Title: IP05440p (CG13026), Drosophila melanogaster [Q0IGZ1]

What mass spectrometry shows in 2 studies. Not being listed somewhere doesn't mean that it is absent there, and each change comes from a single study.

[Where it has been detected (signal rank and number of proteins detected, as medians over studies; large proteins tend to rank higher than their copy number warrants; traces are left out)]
head  no. 3000 of 5300 (1 study)

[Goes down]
salm knockdown vs wild type — indirect flight muscles of adult Drosophila melanogaster — 1.6-fold (n=2)

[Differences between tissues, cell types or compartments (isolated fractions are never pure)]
jump muscle vs flight muscle — Drosophila melanogaster — 2.8-fold lower (n=2)